Title: Homo sapiens Mini-chromosome maintenance complex-binding protein (MCMBP) (entries 1 to 268 of 804)

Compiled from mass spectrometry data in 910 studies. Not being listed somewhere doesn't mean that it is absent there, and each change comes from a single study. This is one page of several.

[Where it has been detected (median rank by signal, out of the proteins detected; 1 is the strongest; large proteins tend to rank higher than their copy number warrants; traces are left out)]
  MDA-MB-231-LM2 cells; #150 of 5600 (1 study)
  SNU-423 cells; #270 of 6600 (1 study)
  Hep3B2.1-7 cells; #280 of 6600 (1 study)
  D283 Med cells; #560 of 9600 (1 study)
  TEX cells; #510 of 6800 (1 study)
  IMR-32 cells; #430 of 3200 (1 study)
  SNU-C5 cells (Homo sapiens with Escherichia coli); #740 of 9100 (1 study)
  SNU-C5 cells; #720 of 8000 (1 study)
  SK-BR-3 cells; #640 of 5600 (1 study)
  GSC456 glioblastoma stem cells; #720 of 7000 (1 study)
  CHME3 cells; #580 of 3800 (1 study)
  lymphoma cell lines; #960 of 9100 (1 study)
  A2780 cells; #890 of 7300 (3 studies, 840 to 1400)
  Caki-1 cells; #600 of 3400 (1 study)
  1321N1 cells; #1100 of 11000 (1 study)
  293T cells (Homo sapiens with Severe acute respiratory syndrome coronavirus 2); #920 of 7600 (1 study)
  SCaBER cells; #780 of 5400 (1 study)
  ES-2 cells; #740 of 4800 (1 study)
  SUM159PT cells; #820 of 5600 (5 studies, 400 to 1500)
  mammary epithelial and breast cancer cell lines; #730 of 4300 (1 study)
  soleus muscle; #880 of 5800 (1 study)
  JeKo-1 cells; #880 of 5500 (1 study)
  ovarian clear cell carcinoma cells; #940 of 6100 (1 study)
  1BR3-hTERT cells; #1100 of 7400 (1 study)
  LN-229 cells; #690 of 2900 (1 study)
  fibroblasts (Homo sapiens with Human betaherpesvirus 5); #1100 of 6900 (1 study)
  COR-L24 cells; #1200 of 8500 (1 study)
  LP-1 cells; #1200 of 8100 (1 study)
  naive pluripotent stem cells; #880 of 4300 (1 study)
  ACHN cells; #780 of 3400 (1 study)
  LM2 cells; #1200 of 7400 (1 study)
  HaCaT cells; #1200 of 7100 (4 studies, 920 to 3200)
  U1 cells (Homo sapiens with Human immunodeficiency virus 1); #1100 of 6400 (1 study)
  HK-2 cells (Homo sapiens with Severe acute respiratory syndrome coronavirus 2); #910 of 4300 (1 study)
  H1792 cells; #750 of 2900 (1 study)
  ECRF24 cells; #810 of 3300 (1 study)
  SKM-1 cells; #1100 of 6000 (1 study)
  MCF7 and T47D cells; #1200 of 7400 (1 study)
  EOL-1 cells; #1100 of 5900 (1 study)
  cultured breast cell line; #1200 of 6900 (1 study)
  A673 cells; #1100 of 5900 (2 studies, 1000 to 1200)
  MOLT-4 cells; #1100 of 5600 (2 studies, 1000 to 1100)
  KBM-7 cells; #1300 of 7500 (1 study)
  OPM-2 cells; #1300 of 8100 (1 study)
  HEK293A cells; #960 of 4400 (1 study)
  OCI-AML5 cells; #1100 of 5900 (1 study)
  MO3.13 cells; #740 of 2600 (2 studies, 730 to 760)
  IGROV1 cells; #1100 of 5200 (1 study)
  NB1 cells; #1300 of 8300 (2 studies, 720 to 1900)
  NCI-H1568 cells; #1200 of 7200 (1 study)
  RS4;11 cells; #1100 of 5800 (1 study)
  SK-N-BE(2) cells (Homo sapiens with Human alphaherpesvirus 3); #1100 of 5600 (1 study)
  low-grade serous ovarian cancer cells; #870 of 3400 (1 study)
  SCC13 cells; #990 of 4400 (1 study)
  UM-UC-3 cells; #970 of 4100 (2 studies, 870 to 1100)
  LNCaP AI cells; #1200 of 6700 (1 study)
  A549 cells (Homo sapiens with Simian adenovirus Y25 with Severe acute respiratory syndrome coronavirus 2); #1200 of 6400 (1 study)
  hESC-derived organoids; #1300 of 7200 (1 study)
  MM6 cells; #1200 of 5900 (1 study)
  ALL-SIL cells; #880 of 3300 (1 study)
  ML-2 cells; #1200 of 5800 (1 study)
  HEK293 cells; #1200 of 5900 (49 studies, middle half 990 to 1700)
  OV81.2 cells; #1400 of 7200 (1 study)
  OECM-1 cells; #1300 of 6700 (1 study)
  RCC4 cells; #1300 of 6300 (1 study)
  neuroblastoma cells; #1000 of 3800 (1 study)
  HCT116 cells; #1200 of 5100 (34 studies, middle half 830 to 1300)
  CaOV3 cells; #1200 of 5000 (1 study)
  SET-2 cells; #1300 of 5900 (1 study)
  K029A cells; #1300 of 6600 (1 study)
  DU145 cells; #1300 of 6200 (2 studies, 1200 to 1400)
  tumor pericytes; #1200 of 5600 (1 study)
  HaCaT cells (Homo sapiens with Human alphaherpesvirus 1); #1300 of 5800 (1 study)
  KYSE-270 cells; #1500 of 8300 (1 study)
  JJN-3 cells; #1500 of 8400 (1 study)
  cancer cell lines; #1400 of 6900 (2 studies, 1300 to 1500)
  pelvis bone marrow; #1200 of 5500 (1 study)
  Expi293F cells; #980 of 3400 (1 study)
  SK-MEL-147 cells; #1500 of 8000 (1 study)
  SK-N-BE(2) cells; #1400 of 6600 (2 studies)
  HAP1 cells; #1400 of 7000 (12 studies, middle half 1100 to 1700)
  cervical squamous cell carcinoma cells; #1400 of 6300 (1 study)
  SD-1 cells; #1300 of 5700 (1 study)
  OCI-AML2 cells; #1200 of 5200 (2 studies, 1200 to 1300)
  RC-K8 cells; #1500 of 7800 (1 study)
  U251 cells; #1400 of 6600 (2 studies, 1200 to 1600)
  Mono-Mac-6 cells; #1300 of 6000 (1 study)
  osteosarcoma cells; #1500 of 7100 (1 study)
  UT-7 cells; #1300 of 5900 (1 study)
  KG-1 cells; #1300 of 6000 (1 study)
  T-REx-293 cells; #1500 of 7100 (2 studies, 1100 to 1800)
  OCI-Ly1 cells; #1600 of 7900 (1 study)
  MEL202 R625G-DEG cells; #1600 of 7900 (1 study)
  92-1 cells; #960 of 2900 (1 study)
  Kasumi-1 cells; #1200 of 4500 (3 studies, 1100 to 1400)
  KARPAS-45 cells; #1000 of 3400 (1 study)
  T24 cells; #1200 of 4400 (4 studies, 880 to 3000)
  SIG-M5 cells; #1400 of 5800 (1 study)
  NCI-H1975 cells; #1600 of 7900 (1 study)
  SU-DIPGXIII cells; #910 of 2600 (1 study)
  brain organoids (Homo sapiens with Oropouche virus); #1300 of 5200 (1 study)
  Caki-2 cells; #1000 of 3300 (1 study)
  PLB-985 cells; #1400 of 5900 (1 study)
  HEK293T cells; #1300 of 4900 (49 studies, middle half 990 to 1700)
  T-ALL cells; #1600 of 7500 (1 study)
  WPMY-1 cells; #1000 of 3100 (1 study)
  U-87 MG cells; #1600 of 7400 (3 studies, 1500 to 2400)
  U937 cells; #1300 of 5400 (6 studies, 930 to 2400)
  293T cells; #1300 of 5400 (2 studies, 950 to 1700)
  induced pluripotent stem cells; #1600 of 7300 (18 studies, middle half 1300 to 1700)
  HL-60 cells; #1400 of 5700 (3 studies, 760 to 1700)
  A375 cells; #1400 of 6000 (13 studies, middle half 1200 to 2000)
  PL-21 cells; #1400 of 5700 (1 study)
  Ewing sarcoma xenograft tumors (Homo sapiens with Mus musculus); #1400 of 5600 (1 study)
  MNT-1 cells; #1400 of 5800 (2 studies, 1300 to 1600)
  MFM223 and MDA-MB-231 cells; #1600 of 6900 (1 study)
  embryoid bodies; #1600 of 7200 (1 study)
  CCRF-CEM cells; #1100 of 3600 (1 study)
  diffuse intrinsic pontine glioma cells; #660 of 1200 (1 study)
  CD4+ CAR-T cells; #1300 of 5100 (1 study)
  LM3 cells; #1400 of 5300 (1 study)
  MIA PaCa-2 cells; #1500 of 6100 (8 studies, middle half 1200 to 1700)
  N/TERT keratinocytes; #1300 of 4700 (1 study)
  Merkel cell carcinoma xenograft tumor (Homo sapiens with Mus musculus); #2000 of 11000 (1 study)
  hCMEC/D3 cells; #1400 of 5500 (2 studies, 1200 to 1600)
  MOLT-16 cells; #1100 of 3400 (1 study)
  OVSAHO cells; #1400 of 5000 (1 study)
  SEM cells; #1800 of 8100 (1 study)
  SW620 cells; #1600 of 6500 (5 studies, 1200 to 2100)
  giant cell tumor of bone cells; #1600 of 7000 (1 study)
  HEK293 Flp-In cells; #1800 of 8400 (1 study)
  SeAx cells; #1200 of 3500 (1 study)
  HPB-ALL cells; #1100 of 3200 (1 study)
  fibroblasts (Homo sapiens with human cytomegalovirus); #1600 of 6600 (1 study)
  thyroid gland; #1300 of 4000 (1 study)
  pericytes (Homo sapiens with Human immunodeficiency virus 1 with Severe acute respiratory syndrome coronavirus 2); #1600 of 6500 (1 study)
  GP2d cells; #1600 of 6200 (1 study)
  hTERT RPE-1 cells; #1700 of 7100 (3 studies, 1700 to 2500)
  AC16 cells (Homo sapiens with Severe acute respiratory syndrome coronavirus 2); #1300 of 4400 (1 study)
  WM-266-4 cells; #1000 of 2500 (1 study)
  NIH:OVCAR-3 cells; #1400 of 4900 (1 study)
  monocytes; #1100 of 3100 (2 studies, 680 to 1600)
  22Rv1 cells; #1400 of 5100 (9 studies, middle half 1400 to 1500)
  iPSC-derived myoblasts; #1500 of 5700 (1 study)
  A549 cells (Homo sapiens with Human adenovirus C serotype 5); #1500 of 5600 (1 study)
  RD cells; #1800 of 7700 (2 studies)
  EGI-1 cells; #1600 of 5800 (1 study)
  neural stem cells; #1900 of 8400 (2 studies, 1600 to 2100)
  HEL92.1.7 cells; #1600 of 5800 (1 study)
  renal proximal tubular epithelial cells (Homo sapiens with BK polyomavirus); #1800 of 7500 (1 study)
  QBI-293 cells; #1700 of 7000 (1 study)
  ventricular zone; #1000 of 2600 (1 study)
  BLM cells; #1800 of 7700 (1 study)
  pericytes; #1700 of 6500 (1 study)
  CD34+ hematopoietic stem/progenitor cells; #1700 of 7000 (1 study)
  HFFF-TERT fibroblasts (Homo sapiens with Human betaherpesvirus 5); #1700 of 7000 (2 studies, 1700 to 1800)
  SCC61 cells; #1200 of 3300 (1 study)
  LX-2 cells; #1800 of 7300 (2 studies, 1200 to 2400)
  pancreatic cancer cell lines; #1200 of 3500 (1 study)
  SK-MEL-28 cells; #2200 of 11000 (1 study)
  P12-ICHIKAWA cells; #1200 of 3300 (1 study)
  HCCLM3 cells; #1600 of 5800 (1 study)
  LS180 cells; #2200 of 11000 (1 study)
  BEAS-2B cells; #1500 of 5100 (2 studies, 1400 to 1600)
  trophectoderm-like cells; #2000 of 8600 (1 study)
  PEER cells; #1200 of 3400 (1 study)
  H9 embryonic stem cells; #1400 of 4600 (1 study)
  JSQ-3 cells; #1200 of 3300 (1 study)
  liver sinusoidal endothelial cells; #1800 of 6800 (1 study)
  myoblasts; #950 of 2000 (1 study)
  Flp-In 293 cells; #1900 of 7700 (1 study)
  MV4-11 cells; #1700 of 6300 (6 studies, 830 to 2400)
  embryonic stem cells; #1800 of 7200 (5 studies, 1200 to 3400)
  LOUCY cells; #1300 of 3600 (1 study)
  urothelial cells (Homo sapiens with BK polyomavirus); #1900 of 7500 (1 study)
  pericytes (Homo sapiens with Severe acute respiratory syndrome coronavirus 2); #1700 of 6500 (1 study)
  KMS-34 cells; #1500 of 4700 (1 study)
  HLE-B3 cells; #1500 of 4600 (1 study)
  HUVEC-CS cells; #1700 of 5900 (1 study)
  astrocytes; #1100 of 2400 (1 study)
  SW1990 cells; #1800 of 7000 (1 study)
  myotubes; #1000 of 2100 (1 study)
  OCI-AML3 cells; #1400 of 4300 (3 studies, 1100 to 2000)
  NCI-H2030 cells; #1600 of 5600 (2 studies, 1500 to 1800)
  MOLM-13 cells; #1500 of 4800 (4 studies, 1300 to 2100)
  bladder cancer cell lines; #1500 of 4900 (1 study)
  RKO cells; #1600 of 5600 (8 studies, middle half 1500 to 2100)
  urothelial cells; #1900 of 7500 (1 study)
  MCF10A cells; #1700 of 6000 (8 studies, middle half 1300 to 2200)
  vertebra bone marrow; #1600 of 5400 (1 study)
  C-28/I2 cells; #1400 of 3800 (1 study)
  JHOC-5 cells; #1800 of 6900 (2 studies, 1400 to 2300)
  MDA-MB-415 cells; #1400 of 4000 (1 study)
  cultured cancer cells; #2000 of 8300 (1 study)
  frontal lobe; #1200 of 3000 (1 study)
  colon cancer cells; #1700 of 6100 (1 study)
  LS1034 cells; #2000 of 7900 (1 study)
  NCI-H929 cells; #2100 of 8500 (1 study)
  pluripotent stem cells; #1700 of 5600 (1 study)
  bone marrow mesenchymal stem cells; #1700 of 5500 (2 studies)
  LS174T cells; #1600 of 4700 (2 studies, 1500 to 1600)
  SK-MEL-2 cells; #1900 of 6600 (1 study)
  A431 cells; #1800 of 6200 (4 studies, 1600 to 2000)
  CD4+CCR6+ T cells; #1600 of 5000 (1 study)
  SUP-T1 cells; #1200 of 2700 (2 studies, 1000 to 1400)
  ME-1 cells; #1800 of 5800 (1 study)
  DKFZ-BT66 cells; #1800 of 5700 (1 study)
  SQ20B cells; #1300 of 3200 (1 study)
  Ishikawa cells; #1900 of 6800 (1 study)
  Caco-2 cells; #1800 of 5700 (4 studies, 690 to 2000)
  MDA-MB-231 cells; #1600 of 4700 (34 studies, middle half 1200 to 2000)
  T2 cells; #1600 of 4700 (1 study)
  HFFF-TERT fibroblasts (Homo sapiens with Vaccinia virus); #2000 of 6900 (2 studies, 1800 to 2100)
  MDA-MB-468 cells; #1800 of 6200 (4 studies, 300 to 2200)
  A431/CCKBR cells; #1400 of 3500 (1 study)
  telencephalic organoids; #1800 of 5900 (1 study)
  AC16 cells; #1900 of 6500 (2 studies)
  Ramos cells; #1800 of 5500 (4 studies, 1400 to 2100)
  HD-MB03 cells; #1600 of 4300 (2 studies, 1400 to 1800)
  Panc-1 cells; #1900 of 6200 (6 studies, 1000 to 2600)
  143B cells; #1600 of 4500 (1 study)
  HMy2.C1R cells; #2100 of 7700 (1 study)
  RD cells (Homo sapiens with Enterovirus A71); #1200 of 2600 (1 study)
  A549-hACE2 cells (Homo sapiens with Severe acute respiratory syndrome coronavirus 2); #2000 of 6700 (1 study)
  renal proximal tubular epithelial cells; #2100 of 7500 (1 study)
  HBEC3-KT cells; #1600 of 4600 (1 study)
  BJ-5ta cells; #1900 of 6400 (1 study)
  NB4 cells; #1700 of 4900 (2 studies, 1600 to 1800)
  Jurkat cells; #1900 of 6300 (16 studies, middle half 1600 to 2200)
  CD8+ T cells; #1200 of 2500 (2 studies, 1100 to 1400)
  iPSC-derived cardiac cells; #2000 of 6800 (1 study)
  NCI-H1650 cells; #1400 of 3300 (1 study)
  KG-1a cells; #1900 of 6000 (1 study)
  OE33 cells; #1700 of 4600 (2 studies, 740 to 2600)
  cancer-associated fibroblasts; #2000 of 6700 (2 studies, 1800 to 2200)
  LNCaP cells; #1900 of 6100 (6 studies, 1500 to 2400)
  T cells; #1500 of 3700 (7 studies, 750 to 2300)
  SKOV3-IP1 cells; #2000 of 6300 (1 study)
  RT-112 cells; #1300 of 2600 (2 studies, 840 to 1700)
  H1299 cells; #2100 of 7300 (3 studies, 1300 to 2700)
  LN-18 cells; #1200 of 2300 (1 study)
  pancreatic stellate cells; #1600 of 4200 (1 study)
  Caco-2 cells (Homo sapiens with Severe acute respiratory syndrome coronavirus 2); #1800 of 5100 (4 studies, 1500 to 2300)
  MD55A3 cells; #2200 of 7700 (1 study)
  Panc 10.05 cells; #1800 of 5500 (1 study)
  A-498 cells; #1800 of 5300 (2 studies, 1500 to 2200)
  786-O cells; #1200 of 2200 (1 study)
  B cells; #1400 of 2900 (3 studies, 1100 to 3800)
  THP-1 macrophages (Homo sapiens with Vaccinia virus); #2100 of 7200 (1 study)
  pleura; #1900 of 5500 (1 study)
  triple-negative breast cancer cells; #1200 of 2300 (1 study)
  HEK293T cells (Homo sapiens with Severe acute respiratory syndrome coronavirus 2); #1800 of 5200 (1 study)
  activated CD4+ T cells; #1500 of 3400 (1 study)
  NCI-H660 cells; #2500 of 9500 (1 study)
  A549-hACE2 cells; #2100 of 6700 (1 study)
  U2OS cells; #2000 of 5900 (16 studies, middle half 1600 to 2100)
  A549-ACE2 cells; #1900 of 5700 (3 studies, 900 to 2700)
  SW480 cells; #2100 of 6700 (8 studies, middle half 1500 to 2900)
  SU.86.86 cells; #2300 of 7900 (1 study)
  A1847 cells; #1700 of 4400 (1 study)
  neural progenitor cells; #2200 of 7300 (3 studies, 1700 to 2600)
  HEL cells; #1900 of 5500 (1 study)
  HFFF-TERT fibroblasts; #2200 of 6900 (2 studies, 2000 to 2300)
  PSN1 cells; #2500 of 8900 (1 study)
  NT2-D1 cells; #1800 of 4800 (1 study)
  iPSC-derived cardiomyocytes; #2400 of 8600 (2 studies, 1600 to 3200)
  A549-ACE2 cells (Homo sapiens with Severe acute respiratory syndrome coronavirus 2); #2000 of 5700 (3 studies, 960 to 2700)
  BeWo b30 cells; #1700 of 4000 (1 study)